# CHLRE_09g390986v5 Aminoacyl-transfer RNA synthetases class-II family profile domain-containing protein, Chlamydomonas reinhardtii

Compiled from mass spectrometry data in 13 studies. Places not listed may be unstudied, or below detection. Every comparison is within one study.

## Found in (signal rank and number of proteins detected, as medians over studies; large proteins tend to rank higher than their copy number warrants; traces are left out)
- cultured cells  #1800 of 3000 (11 studies, middle half 1400 to 2000)

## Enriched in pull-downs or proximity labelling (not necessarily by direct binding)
- anti-HA pull-downs from Chlamydomonas reinhardtii cells; HA-tagged uL5 pull-down (chloramphenicol) vs untagged control pull-down: 13x (n=3)
- anti-HA pull-downs from Chlamydomonas reinhardtii cells; HA-tagged uS3 pull-down (chloramphenicol) vs wild-type untagged control pull-down: quantified only in uS3 chloramphenicol (n=3)
- anti-HA pull-downs of plastid ribosomes (uL5c-HA) from Chlamydomonas reinhardtii CC-1690 cells vs anti-HA pull-downs from Chlamydomonas reinhardtii CC-1690 cells without HA-tagged protein; uL5c-HA pull-down vs untagged control, both at 25 °C: quantified only in L5-HA 25C (n=3)